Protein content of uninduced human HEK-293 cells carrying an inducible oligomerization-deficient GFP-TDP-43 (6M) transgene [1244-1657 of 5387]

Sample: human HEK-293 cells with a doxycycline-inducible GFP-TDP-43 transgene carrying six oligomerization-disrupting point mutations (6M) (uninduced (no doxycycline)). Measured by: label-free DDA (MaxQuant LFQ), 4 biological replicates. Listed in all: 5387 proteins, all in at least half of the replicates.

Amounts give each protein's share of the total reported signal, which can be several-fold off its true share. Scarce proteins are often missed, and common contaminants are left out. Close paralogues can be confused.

rank	gene	description	amount (ppm)	detected_in
1244	ANKHD1	Ankyrin repeat and KH domain-containing protein 1	120	4/4
1245	DNAJA3	DnaJ homolog subfamily A member 3, mitochondrial	120	4/4
1246	MYO6	Unconventional myosin-VI	120	4/4
1247	RBM25	RNA-binding protein 25	120	4/4
1248	RBBP5	Retinoblastoma-binding protein 5	120	4/4
1249	EEF1A2	Elongation factor 1-alpha 2	120	4/4
1250	DYNC1I2	Cytoplasmic dynein 1 intermediate chain 2	110	4/4
1251	NOP14	Nucleolar protein 14	110	4/4
1252	FKBP10	Peptidyl-prolyl cis-trans isomerase FKBP10	110	4/4
1253	ZC3H11A	Zinc finger CCCH domain-containing protein 11A	110	4/4
1254	LGALS3	Galectin-3	110	4/4
1255	PPT1	Palmitoyl-protein thioesterase 1	110	4/4
1256	EMSY	BRCA2-interacting transcriptional repressor EMSY	110	4/4
1257	USP10	Ubiquitin carboxyl-terminal hydrolase 10	110	4/4
1258	UBE2T	Ubiquitin-conjugating enzyme E2 T	110	4/4
1259	TWF1	Twinfilin-1	110	4/4
1260	CLNS1A	Methylosome subunit pICln	110	4/4
1261	SF3B6	Splicing factor 3B subunit 6	110	4/4
1262	BLTP3A	Bridge-like lipid transfer protein family member 3A	110	4/4
1263	BPNT1	3'(2'),5'-bisphosphate nucleotidase 1	110	4/4
1264	DPP3	Dipeptidyl peptidase 3	110	4/4
1265	AP1M1	AP-1 complex subunit mu-1	110	4/4
1266	MRPS22	Small ribosomal subunit protein mS22	110	4/4
1267	HDAC1	Histone deacetylase 1	110	4/4
1268	CPOX	Oxygen-dependent coproporphyrinogen-III oxidase, mitochondrial	110	4/4
1269	IRGQ	Immunity-related GTPase family Q protein	110	4/4
1270	CWF19L1	CWF19-like protein 1	110	4/4
1271	SEPTIN9	Septin-9	110	4/4
1272	FAF1	FAS-associated factor 1	110	4/4
1273	TRMT112	Multifunctional methyltransferase subunit TRM112-like protein	110	4/4
1274	SEC16A	Protein transport protein Sec16A	110	4/4
1275	THOC2	THO complex subunit 2	110	4/4
1276	CDC73	Parafibromin	110	4/4
1277	LAMC1	Laminin subunit gamma-1	110	4/4
1278	NUP54	Nucleoporin p54	110	4/4
1279	NCAPG	Condensin complex subunit 3	110	4/4
1280	GIGYF2	GRB10-interacting GYF protein 2	110	4/4
1281	AP3B1	AP-3 complex subunit beta-1	110	4/4
1282	ECH1	Delta(3,5)-Delta(2,4)-dienoyl-CoA isomerase, mitochondrial	110	4/4
1283	IDH2	Isocitrate dehydrogenase [NADP], mitochondrial	110	4/4
1284	CPNE1	Copine-1	110	4/4
1285	ZNF207	BUB3-interacting and GLEBS motif-containing protein ZNF207	110	4/4
1286	NAA10	N-alpha-acetyltransferase 10	110	4/4
1287	YLPM1	YLP motif-containing protein 1	110	4/4
1288	TFIP11	Tuftelin-interacting protein 11	110	4/4
1289	LGALS3BP	Galectin-3-binding protein	110	4/4
1290	S100A13	Protein S100-A13	110	4/4
1291	NDUFAB1	Acyl carrier protein, mitochondrial	110	4/4
1292	NVL	Nuclear valosin-containing protein-like	110	4/4
1293	SBDS	Ribosome maturation protein SBDS	110	4/4
1294	ENOPH1	Enolase-phosphatase E1	110	4/4
1295	RPL35A	Large ribosomal subunit protein eL33	110	4/4
1296	ZYX	Zyxin	110	4/4
1297	DBI	Acyl-CoA-binding protein	110	4/4
1298	CSTF2	Cleavage stimulation factor subunit 2	110	4/4
1299	UBE2S	Ubiquitin-conjugating enzyme E2 S	110	4/4
1300	IGF2BP2	Insulin-like growth factor 2 mRNA-binding protein 2	110	4/4
1301	ENAH	Protein enabled homolog	110	4/4
1302	EPS15	Epidermal growth factor receptor substrate 15	110	4/4
1303	TRIM25	E3 ubiquitin/ISG15 ligase TRIM25	110	4/4
1304	CSNK2A2	Casein kinase II subunit alpha'	110	4/4
1305	BAZ1A	Bromodomain adjacent to zinc finger domain protein 1A	110	4/4
1306	FIP1L1	Pre-mRNA 3'-end-processing factor FIP1	110	4/4
1307	LIN7C	Protein lin-7 homolog C	110	4/4
1308	NDUFAF2	NADH dehydrogenase [ubiquinone] 1 alpha subcomplex assembly factor 2	110	4/4
1309	PYGB	Glycogen phosphorylase, brain form	110	4/4
1310	NLE1	Notchless protein homolog 1	110	4/4
1311	SCAMP3	Secretory carrier-associated membrane protein 3	110	4/4
1312	UFM1	Ubiquitin-fold modifier 1	110	4/4
1313	COPG2	Coatomer subunit gamma-2	110	4/4
1314	SRPRB	Signal recognition particle receptor subunit beta	110	4/4
1315	G3BP2	Ras GTPase-activating protein-binding protein 2	110	4/4
1316	PFKM	ATP-dependent 6-phosphofructokinase, muscle type	110	4/4
1317	SRPK1	SRSF protein kinase 1	110	4/4
1318	H1-0	Histone H1.0	110	4/4
1319	TMED9	Transmembrane emp24 domain-containing protein 9	110	4/4
1320	ACBD3	Golgi resident protein GCP60	110	4/4
1321	ARL3	ADP-ribosylation factor-like protein 3	110	4/4
1322	GFM1	Elongation factor G, mitochondrial	110	4/4
1323	SH3GLB1	Endophilin-B1	110	4/4
1324	PDCD4	Programmed cell death protein 4	110	4/4
1325	RPL36	Large ribosomal subunit protein eL36	110	4/4
1326	COTL1	Coactosin-like protein	110	4/4
1327	CPSF7	Cleavage and polyadenylation specificity factor subunit 7	110	4/4
1328	COX6B1	Cytochrome c oxidase subunit 6B1	110	4/4
1329	OGDH	2-oxoglutarate dehydrogenase complex component E1	110	4/4
1330	SH3GLB2	Endophilin-B2	110	4/4
1331	ATAD1	Outer mitochondrial transmembrane helix translocase	110	4/4
1332	POLR2C	DNA-directed RNA polymerase II subunit RPB3	100	4/4
1333	TFG	Protein TFG	100	4/4
1334	UTP20	Small subunit processome component 20 homolog	100	4/4
1335	KLC2	Kinesin light chain 2	100	4/4
1336	STX7	Syntaxin-7	100	4/4
1337	ACACA	Acetyl-CoA carboxylase 1	100	4/4
1338	CTNND1	Catenin delta-1	100	4/4
1339	PEF1	Peflin	100	4/4
1340	KDM1A	Lysine-specific histone demethylase 1A	100	4/4
1341	CZIB	CXXC motif containing zinc binding protein	100	4/4
1342	SNX3	Sorting nexin-3	100	4/4
1343	ACOT1/ACOT2	Acyl-coenzyme A thioesterase 1	100	4/4
1344	PPA2	Inorganic pyrophosphatase 2, mitochondrial	100	4/4
1345	EPHX1	Epoxide hydrolase 1	100	4/4
1346	VPS29	Vacuolar protein sorting-associated protein 29	100	4/4
1347	CDKN2A	Cyclin-dependent kinase inhibitor 2A	100	4/4
1348	XRCC1	DNA repair protein XRCC1	100	4/4
1349	PAPOLA	Poly(A) polymerase alpha	100	4/4
1350	MIA3	Transport and Golgi organization protein 1 homolog	100	4/4
1351	TST	Thiosulfate sulfurtransferase	100	4/4
1352	UAP1	UDP-N-acetylhexosamine pyrophosphorylase	100	4/4
1353	THOC1	THO complex subunit 1	100	4/4
1354	HLA-A	HLA class I histocompatibility antigen, A alpha chain	100	4/4
1355	S100A10	Protein S100-A10	100	4/4
1356	DDX23	Probable ATP-dependent RNA helicase DDX23	100	4/4
1357	ZNF638	Zinc finger protein 638	100	4/4
1358	SAR1A	Small COPII coat GTPase SAR1A	100	4/4
1359	SLC12A2	Solute carrier family 12 member 2	100	4/4
1360	NIFK	MKI67 FHA domain-interacting nucleolar phosphoprotein	100	4/4
1361	CEP170	Centrosomal protein of 170 kDa	100	4/4
1362	MAT2B	Methionine adenosyltransferase 2 subunit beta	100	4/4
1363	UBE2C	Ubiquitin-conjugating enzyme E2 C	100	4/4
1364	LSM8	U6 snRNA-associated Sm-like protein LSm8	100	4/4
1365	PHF5A	PHD finger-like domain-containing protein 5A	100	4/4
1366	TOMM5	Mitochondrial import receptor subunit TOM5 homolog	100	4/4
1367	COA6	Cytochrome c oxidase assembly factor 6 homolog	100	4/4
1368	GATD1	Glutamine amidotransferase-like class 1 domain-containing protein 1	100	4/4
1369	AHCYL1	S-adenosylhomocysteine hydrolase-like protein 1	100	4/4
1370	RPS6KA3	Ribosomal protein S6 kinase alpha-3	100	4/4
1371	VPS4A	Vacuolar protein sorting-associated protein 4A	100	4/4
1372	HMBS	Porphobilinogen deaminase	100	4/4
1373	CYC1	Cytochrome c1, heme protein, mitochondrial	100	4/4
1374	AASS	Alpha-aminoadipic semialdehyde synthase, mitochondrial	100	4/4
1375	SFXN3	Sideroflexin-3	100	4/4
1376	AKAP1	A-kinase anchor protein 1, mitochondrial	100	4/4
1377	FLII	Protein flightless-1 homolog	100	4/4
1378	GNB2	Guanine nucleotide-binding protein G(I)/G(S)/G(T) subunit beta-2	100	4/4
1379	PUM3	Pumilio homolog 3	100	4/4
1380	UGGT1	UDP-glucose:glycoprotein glucosyltransferase 1	100	4/4
1381	COASY	Bifunctional coenzyme A synthase	100	4/4
1382	ATP13A1	Endoplasmic reticulum transmembrane helix translocase	100	4/4
1383	HMMR	Hyaluronan mediated motility receptor	100	4/4
1384	ZC3H15	Zinc finger CCCH domain-containing protein 15	100	4/4
1385	LSM14A	Protein LSM14 homolog A	100	4/4
1386	MCCC2	Methylcrotonoyl-CoA carboxylase beta chain, mitochondrial	100	4/4
1387	HACD3	Very-long-chain (3R)-3-hydroxyacyl-CoA dehydratase 3	100	4/4
1388	CDC123	Translation initiation factor eIF2 assembly protein	100	4/4
1389	SKIC3	Superkiller complex protein 3	100	4/4
1390	RO60	RNA-binding protein RO60	100	4/4
1391	SNRPB2	U2 small nuclear ribonucleoprotein B''	100	4/4
1392	WBP11	WW domain-binding protein 11	99	4/4
1393	UQCRB	Cytochrome b-c1 complex subunit 7	99	4/4
1394	PHIP	PH-interacting protein	99	4/4
1395	PUS7	Pseudouridylate synthase 7 homolog	99	4/4
1396	PSMB6	Proteasome subunit beta type-6	99	4/4
1397	IK	Protein Red	99	4/4
1398	GAR1	H/ACA ribonucleoprotein complex subunit 1	99	4/4
1399	SAMM50	Sorting and assembly machinery component 50 homolog	99	4/4
1400	CARS1	Cysteine--tRNA ligase, cytoplasmic	99	4/4
1401	BLVRA	Biliverdin reductase A	98	4/4
1402	UTRN	Utrophin	98	4/4
1403	HEBP2	Heme-binding protein 2	98	4/4
1404	MPST	3-mercaptopyruvate sulfurtransferase	98	4/4
1405	GOLM1	Golgi membrane protein 1	98	4/4
1406	CUL3	Cullin-3	98	4/4
1407	PBK	Lymphokine-activated killer T-cell-originated protein kinase	98	4/4
1408	REEP5	Receptor expression-enhancing protein 5	98	4/4
1409	TIMM13	Mitochondrial import inner membrane translocase subunit Tim13	97	4/4
1410	UGDH	UDP-glucose 6-dehydrogenase	97	4/4
1411	SORD	Sorbitol dehydrogenase	97	4/4
1412	CENPV	Centromere protein V	97	4/4
1413	NUP43	Nucleoporin Nup43	97	4/4
1414	CPSF2	Cleavage and polyadenylation specificity factor subunit 2	97	4/4
1415	CTR9	RNA polymerase-associated protein CTR9 homolog	97	4/4
1416	PKN2	Serine/threonine-protein kinase N2	97	4/4
1417	RAB3GAP1	Rab3 GTPase-activating protein catalytic subunit	97	4/4
1418	PDCD6	Programmed cell death protein 6	97	4/4
1419	FAM3C	Protein FAM3C	97	4/4
1420	MCTS1	Malignant T-cell-amplified sequence 1	97	4/4
1421	RNASEH2A	Ribonuclease H2 subunit A	97	4/4
1422	METAP1	Methionine aminopeptidase 1	96	4/4
1423	AKR7A2	Aflatoxin B1 aldehyde reductase member 2	96	4/4
1424	FTH1	Ferritin heavy chain	96	4/4
1425	COX6C	Cytochrome c oxidase subunit 6C	96	4/4
1426	WDR36	WD repeat-containing protein 36	96	4/4
1427	ARPC3	Actin-related protein 2/3 complex subunit 3	96	4/4
1428	TMEM43	Transmembrane protein 43	96	4/4
1429	RPRD1A	Regulation of nuclear pre-mRNA domain-containing protein 1A	95	4/4
1430	POLR2E	DNA-directed RNA polymerases I, II, and III subunit RPABC1	95	4/4
1431	PBRM1	Protein polybromo-1	95	4/4
1432	IRF2BP2	Interferon regulatory factor 2-binding protein 2	95	4/4
1433	SMARCC2	SWI/SNF complex subunit SMARCC2	95	4/4
1434	RNASEH2B	Ribonuclease H2 subunit B	95	4/4
1435	SF3B4	Splicing factor 3B subunit 4	95	4/4
1436	DARS2	Aspartate--tRNA ligase, mitochondrial	95	4/4
1437	NAE1	NEDD8-activating enzyme E1 regulatory subunit	95	4/4
1438	TRAPPC3	Trafficking protein particle complex subunit 3	94	4/4
1439	PPIL1	Peptidyl-prolyl cis-trans isomerase-like 1	94	4/4
1440	RFC2	Replication factor C subunit 2	94	4/4
1441	CSTF3	Cleavage stimulation factor subunit 3	94	4/4
1442	NAA25	N-alpha-acetyltransferase 25, NatB auxiliary subunit	94	4/4
1443	HK2	Hexokinase-2	94	4/4
1444	CENPF	Centromere protein F	93	4/4
1445	TLE3	Transducin-like enhancer protein 3	93	4/4
1446	AK4	Adenylate kinase 4, mitochondrial	93	4/4
1447	PHPT1	14 kDa phosphohistidine phosphatase	93	4/4
1448	UGP2	UTP--glucose-1-phosphate uridylyltransferase	93	4/4
1449	PCBD1	Pterin-4-alpha-carbinolamine dehydratase	93	4/4
1450	PFKL	ATP-dependent 6-phosphofructokinase, liver type	93	4/4
1451	CAST	Calpastatin	93	4/4
1452	ATP6V1H	V-type proton ATPase subunit H	93	4/4
1453	UBE2K	Ubiquitin-conjugating enzyme E2 K	93	4/4
1454	DFFA	DNA fragmentation factor subunit alpha	92	4/4
1455	LAS1L	Ribosomal biogenesis protein LAS1L	92	4/4
1456	SPTBN2	Spectrin beta chain, non-erythrocytic 2	92	4/4
1457	DCAF7	DDB1- and CUL4-associated factor 7	92	4/4
1458	GRWD1	Glutamate-rich WD repeat-containing protein 1	92	4/4
1459	GSS	Glutathione synthetase	92	4/4
1460	GPD2	Glycerol-3-phosphate dehydrogenase, mitochondrial	92	4/4
1461	PREP	Prolyl endopeptidase	92	4/4
1462	PRRC2A	Protein PRRC2A	92	4/4
1463	LARP4B	La-related protein 4B	92	4/4
1464	DDX19A/DDX19B	ATP-dependent RNA helicase DDX19A	92	4/4
1465	NDUFA5	NADH dehydrogenase [ubiquinone] 1 alpha subcomplex subunit 5	92	4/4
1466	LTV1	Protein LTV1 homolog	91	4/4
1467	SEPTIN11	Septin-11	91	4/4
1468	LAMTOR5	Ragulator complex protein LAMTOR5	91	4/4
1469	ERO1A	ERO1-like protein alpha	91	4/4
1470	LRWD1	Leucine-rich repeat and WD repeat-containing protein 1	91	4/4
1471	WDR3	WD repeat-containing protein 3	91	4/4
1472	FAM120A	Constitutive coactivator of PPAR-gamma-like protein 1	91	4/4
1473	HSPA14	Heat shock 70 kDa protein 14	91	4/4
1474	UMPS	Uridine 5'-monophosphate synthase	91	4/4
1475	HECTD1	E3 ubiquitin-protein ligase HECTD1	91	4/4
1476	MRPL19	Large ribosomal subunit protein bL19m	91	4/4
1477	SAFB2	Scaffold attachment factor B2	91	4/4
1478	IVD	Isovaleryl-CoA dehydrogenase, mitochondrial	90	4/4
1479	NCBP1	Nuclear cap-binding protein subunit 1	90	4/4
1480	NXF1	Nuclear RNA export factor 1	90	4/4
1481	WNK1	Serine/threonine-protein kinase WNK1	90	4/4
1482	ARPC2	Actin-related protein 2/3 complex subunit 2	90	4/4
1483	GCLM	Glutamate--cysteine ligase regulatory subunit	89	4/4
1484	ADD1	Alpha-adducin	89	4/4
1485	CUL2	Cullin-2	89	4/4
1486	DDX39A	ATP-dependent RNA helicase DDX39A	89	4/4
1487	UBQLN1	Ubiquilin-1	89	4/4
1488	CBX1	Chromobox protein homolog 1	89	4/4
1489	MRPL46	Large ribosomal subunit protein mL46	89	4/4
1490	MBNL1	Muscleblind-like protein 1	89	4/4
1491	ZRANB2	Zinc finger Ran-binding domain-containing protein 2	89	4/4
1492	POLR1C	DNA-directed RNA polymerases I and III subunit RPAC1	89	4/4
1493	TYMS	Thymidylate synthase	89	4/4
1494	TSPAN3	Tetraspanin-3	89	3/4
1495	LIG1	DNA ligase 1	89	4/4
1496	ECI2	Enoyl-CoA delta isomerase 2	88	4/4
1497	SUCLG1	Succinate--CoA ligase [ADP/GDP-forming] subunit alpha, mitochondrial	88	4/4
1498	CC2D1A	Coiled-coil and C2 domain-containing protein 1A	88	4/4
1499	RAB3GAP2	Rab3 GTPase-activating protein non-catalytic subunit	88	4/4
1500	NOC2L	Nucleolar complex protein 2 homolog	88	4/4
1501	SQSTM1	Sequestosome-1	88	4/4
1502	NUP62	Nuclear pore glycoprotein p62	88	4/4
1503	ARGLU1	Arginine and glutamate-rich protein 1	88	4/4
1504	UTP15	U3 small nucleolar RNA-associated protein 15 homolog	88	4/4
1505	ATAD3B	ATPase family AAA domain-containing protein 3B	87	4/4
1506	YARS2	Tyrosine--tRNA ligase, mitochondrial	87	4/4
1507	ARF5	ADP-ribosylation factor 5	87	4/4
1508	FTO	Alpha-ketoglutarate-dependent dioxygenase FTO	87	4/4
1509	SF3A2	Splicing factor 3A subunit 2	87	4/4
1510	ATP5MG	ATP synthase F(0) complex subunit g, mitochondrial	86	4/4
1511	NLN	Neurolysin, mitochondrial	86	4/4
1512	RRM2	Ribonucleoside-diphosphate reductase subunit M2	86	4/4
1513	UROD	Uroporphyrinogen decarboxylase	86	4/4
1514	GNAI2	Guanine nucleotide-binding protein G(i) subunit alpha-2	86	4/4
1515	GNAS	Guanine nucleotide-binding protein G(s) subunit alpha isoforms short	86	4/4
1516	COMMD9	COMM domain-containing protein 9	86	4/4
1517	LAMP1	Lysosome-associated membrane glycoprotein 1	86	4/4
1518	GRHPR	Glyoxylate reductase/hydroxypyruvate reductase	86	4/4
1519	CUTA	Protein CutA	86	4/4
1520	SMNDC1	Survival of motor neuron-related-splicing factor 30	86	4/4
1521	GNL3L	Guanine nucleotide-binding protein-like 3-like protein	86	4/4
1522	SURF6	Surfeit locus protein 6	86	4/4
1523	SUPV3L1	ATP-dependent RNA helicase SUPV3L1, mitochondrial	85	4/4
1524	COPE	Coatomer subunit epsilon	85	4/4
1525	ZC3H14	Zinc finger CCCH domain-containing protein 14	85	4/4
1526	SNX1	Sorting nexin-1	85	4/4
1527	ARPC1A	Actin-related protein 2/3 complex subunit 1A	85	4/4
1528	NSDHL	Sterol-4-alpha-carboxylate 3-dehydrogenase, decarboxylating	85	4/4
1529	GPKOW	G-patch domain and KOW motifs-containing protein	85	4/4
1530	PRPF31	U4/U6 small nuclear ribonucleoprotein Prp31	85	4/4
1531	FKBP8	Peptidyl-prolyl cis-trans isomerase FKBP8	85	4/4
1532	PYCR2	Pyrroline-5-carboxylate reductase 2	85	4/4
1533	EHD4	EH domain-containing protein 4	85	4/4
1534	DIDO1	Death-inducer obliterator 1	85	4/4
1535	RAB8A	Ras-related protein Rab-8A	84	4/4
1536	HSDL2	Hydroxysteroid dehydrogenase-like protein 2	84	4/4
1537	FKBP5	Peptidyl-prolyl cis-trans isomerase FKBP5	84	4/4
1538	NDRG1	Protein NDRG1	84	4/4
1539	ALDH3A2	Aldehyde dehydrogenase family 3 member A2	84	4/4
1540	APEH	Acylamino-acid-releasing enzyme	84	4/4
1541	PRMT3	Protein arginine N-methyltransferase 3	84	4/4
1542	PLD3	5'-3' exonuclease PLD3	84	4/4
1543	DDX54	ATP-dependent RNA helicase DDX54	84	4/4
1544	CYFIP1	Cytoplasmic FMR1-interacting protein 1	84	4/4
1545	NCOA2	Nuclear receptor coactivator 2	84	4/4
1546	EML4	Echinoderm microtubule-associated protein-like 4	84	4/4
1547	RFC1	Replication factor C subunit 1	83	4/4
1548	XAB2	Pre-mRNA-splicing factor SYF1	83	4/4
1549	EHD1	EH domain-containing protein 1	83	4/4
1550	CLPB	Mitochondrial disaggregase	83	4/4
1551	RNF20	E3 ubiquitin-protein ligase BRE1A	83	4/4
1552	ATG3	Ubiquitin-like-conjugating enzyme ATG3	83	4/4
1553	EMG1	Ribosomal RNA small subunit methyltransferase NEP1	83	4/4
1554	HDHD5	Haloacid dehalogenase-like hydrolase domain-containing 5	83	4/4
1555	EMC1	ER membrane protein complex subunit 1	83	4/4
1556	DCXR	L-xylulose reductase	83	4/4
1557	TTC4	Tetratricopeptide repeat protein 4	83	4/4
1558	CCDC6	Coiled-coil domain-containing protein 6	83	4/4
1559	PSMD9	26S proteasome non-ATPase regulatory subunit 9	83	4/4
1560	THOC3	THO complex subunit 3	83	4/4
1561	STAM	Signal transducing adapter molecule 1	83	4/4
1562	SLC25A6	ADP/ATP translocase 3	83	4/4
1563	PLIN3	Perilipin-3	82	4/4
1564	PSMD10	26S proteasome non-ATPase regulatory subunit 10	82	4/4
1565	PTRHD1	Putative peptidyl-tRNA hydrolase PTRHD1	82	4/4
1566	RTF1	RNA polymerase-associated protein RTF1 homolog	82	4/4
1567	CCNB1	G2/mitotic-specific cyclin-B1	82	4/4
1568	IKBIP	Inhibitor of nuclear factor kappa-B kinase-interacting protein	82	4/4
1569	HIBCH	3-hydroxyisobutyryl-CoA hydrolase, mitochondrial	82	4/4
1570	NUP58	Nucleoporin p58/p45	82	4/4
1571	QKI	KH domain-containing RNA-binding protein QKI	82	4/4
1572	STAG2	Cohesin subunit SA-2	82	4/4
1573	NUDT19	Acyl-coenzyme A diphosphatase NUDT19	82	4/4
1574	NT5DC1	5'-nucleotidase domain-containing protein 1	82	4/4
1575	STT3A	Dolichyl-diphosphooligosaccharide--protein glycosyltransferase subunit STT3A	82	4/4
1576	WDR44	WD repeat-containing protein 44	82	4/4
1577	CBS	Cystathionine beta-synthase	82	4/4
1578	UBAP2	Ubiquitin-associated protein 2	82	4/4
1579	TRMT1L	tRNA (guanine(27)-N(2))-dimethyltransferase	82	4/4
1580	UBE2E1	Ubiquitin-conjugating enzyme E2 E1	82	4/4
1581	DSTN	Destrin	81	4/4
1582	KIF23	Kinesin-like protein KIF23	81	4/4
1583	ATP1B1	Sodium/potassium-transporting ATPase subunit beta-1	81	4/4
1584	CTBP2	C-terminal-binding protein 2	81	4/4
1585	GATAD2B	Transcriptional repressor p66-beta	81	4/4
1586	ATP6V0D1	V-type proton ATPase subunit d 1	81	4/4
1587	PTPN1	Tyrosine-protein phosphatase non-receptor type 1	81	4/4
1588	GPHN	Gephyrin	81	4/4
1589	EIF2B3	Translation initiation factor eIF2B subunit gamma	80	4/4
1590	FAM136A	Protein FAM136A	80	4/4
1591	DR1	Protein Dr1	80	4/4
1592	ARHGAP1	Rho GTPase-activating protein 1	80	4/4
1593	TSR1	Pre-rRNA-processing protein TSR1 homolog	80	4/4
1594	PHF6	PHD finger protein 6	80	4/4
1595	UFL1	E3 UFM1-protein ligase 1	80	4/4
1596	NOL9	Polynucleotide 5'-hydroxyl-kinase NOL9	80	4/4
1597	CD81	CD81 antigen	80	4/4
1598	LSM4	U6 snRNA-associated Sm-like protein LSm4	80	4/4
1599	ARID1A	AT-rich interactive domain-containing protein 1A	79	4/4
1600	RBBP6	E3 ubiquitin-protein ligase RBBP6	79	4/4
1601	SEC31A	Protein transport protein Sec31A	79	4/4
1602	KPNA4	Importin subunit alpha-3	79	4/4
1603	MOB1A/MOB1B	MOB kinase activator 1A	79	4/4
1604	ATP6AP2	Renin receptor	79	4/4
1605	CHAMP1	Chromosome alignment-maintaining phosphoprotein 1	79	4/4
1606	ABCD3	ATP-binding cassette sub-family D member 3	79	4/4
1607	P3H1	Prolyl 3-hydroxylase 1	78	4/4
1608	GPATCH4	G patch domain-containing protein 4	78	4/4
1609	UBA3	NEDD8-activating enzyme E1 catalytic subunit	78	4/4
1610	SCML2	Sex comb on midleg-like protein 2	78	4/4
1611	LSM3	U6 snRNA-associated Sm-like protein LSm3	78	4/4
1612	AATF	Protein AATF	78	4/4
1613	LARP4	La-related protein 4	78	4/4
1614	CEBPZ	CCAAT/enhancer-binding protein zeta	78	4/4
1615	MYO1C	Unconventional myosin-Ic	78	4/4
1616	DHX36	ATP-dependent DNA/RNA helicase DHX36	78	4/4
1617	WDR82	WD repeat-containing protein 82	78	4/4
1618	PLAA	Phospholipase A-2-activating protein	78	4/4
1619	SDCBP	Syntenin-1	77	4/4
1620	ATP5IF1	ATPase inhibitor, mitochondrial	77	4/4
1621	LYAR	Cell growth-regulating nucleolar protein	77	4/4
1622	RAD21	Double-strand-break repair protein rad21 homolog	77	4/4
1623	ZPR1	Zinc finger protein ZPR1	77	4/4
1624	GATAD2A	Transcriptional repressor p66-alpha	77	4/4
1625	MRPS7	Small ribosomal subunit protein uS7m	77	4/4
1626	HGS	Hepatocyte growth factor-regulated tyrosine kinase substrate	77	4/4
1627	POP1	Ribonucleases P/MRP protein subunit POP1	77	4/4
1628	NAPA	Alpha-soluble NSF attachment protein	77	4/4
1629	NOP16	Nucleolar protein 16	77	4/4
1630	MRPL45	Large ribosomal subunit protein mL45	77	4/4
1631	LAMTOR1	Ragulator complex protein LAMTOR1	77	4/4
1632	GRIPAP1	GRIP1-associated protein 1	77	4/4
1633	RNF2	E3 ubiquitin-protein ligase RING2	76	4/4
1634	NDUFS3	NADH dehydrogenase [ubiquinone] iron-sulfur protein 3, mitochondrial	76	4/4
1635	AP2A1	AP-2 complex subunit alpha-1	76	4/4
1636	USP15	Ubiquitin carboxyl-terminal hydrolase 15	76	4/4
1637	SCIN	Scinderin	76	4/4
1638	SLC16A1	Monocarboxylate transporter 1	76	4/4
1639	GINS3	DNA replication complex GINS protein PSF3	76	4/4
1640	ADI1	Acireductone dioxygenase	76	4/4
1641	SPEN	Msx2-interacting protein	76	4/4
1642	LSM6	U6 snRNA-associated Sm-like protein LSm6	76	4/4
1643	TOR1AIP2	Torsin-1A-interacting protein 2	76	4/4
1644	FAF2	FAS-associated factor 2	76	4/4
1645	PPP6R3	Serine/threonine-protein phosphatase 6 regulatory subunit 3	76	4/4
1646	POLA2	DNA polymerase alpha subunit B	76	4/4
1647	SEC63	Translocation protein SEC63 homolog	76	4/4
1648	KIF1A	Kinesin-like protein KIF1A	76	4/4
1649	FAHD2A/FAHD2B	Oxaloacetate tautomerase FAHD2A, mitochondrial	76	4/4
1650	ARF4	ADP-ribosylation factor 4	76	4/4
1651	CLIP1	CAP-Gly domain-containing linker protein 1	76	4/4
1652	RBM27	RNA-binding protein 27	76	4/4
1653	TRIM33	E3 ubiquitin-protein ligase TRIM33	75	4/4
1654	TXNDC9	Thioredoxin domain-containing protein 9	75	4/4
1655	YKT6	Synaptobrevin homolog YKT6	75	4/4
1656	ENY2	Transcription and mRNA export factor ENY2	75	4/4
1657	MIX23	Protein MIX23	75	4/4